## RTN3 – Reticulon in Gallus gallus

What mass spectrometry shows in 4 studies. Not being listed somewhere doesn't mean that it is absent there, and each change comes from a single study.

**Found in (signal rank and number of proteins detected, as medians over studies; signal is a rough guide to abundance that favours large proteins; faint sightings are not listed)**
  chondrogenic micromass culture; no. 600 of 5900 (1 study)
  embryonic fibroblasts; no. 510 of 2300 (1 study)
  midbrain; no. 1600 of 5800 (1 study)

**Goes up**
  day 15 vs day 1 of chondrogenic culture — chondrogenic micromass cultures from chicken embryonic limb bud chondroprogenitor cells — 1.6-fold (n=3)

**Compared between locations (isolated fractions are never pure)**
  migrasomes (collagen) vs cell body — Gallus gallus embryo cells — 2.4-fold higher (n=3)